## Drosophila melanogaster Nucleolar protein 16 (BcDNA:RE07994)

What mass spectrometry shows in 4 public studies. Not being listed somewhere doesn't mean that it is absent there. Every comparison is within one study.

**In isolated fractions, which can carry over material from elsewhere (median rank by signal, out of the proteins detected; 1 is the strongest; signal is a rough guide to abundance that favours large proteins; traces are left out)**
embryo, nucleus [no. 560 of 3600 (1 study)]

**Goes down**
dissected guts of adult male Drosophila melanogaster | P. entomophila infection (6 h) vs uninfected | 1.6-fold (n=5)
Drosophila S2R+ cells | Fl(2)d knockdown vs lacZ control knockdown | 1.5-fold (n=4)

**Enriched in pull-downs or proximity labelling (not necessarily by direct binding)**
anti-FLAG pull-downs from Drosophila melanogaster ovaries | H2A.Z-FlagHA pull-down vs control pull-down | quantified only in H2A.Z bait (n=3)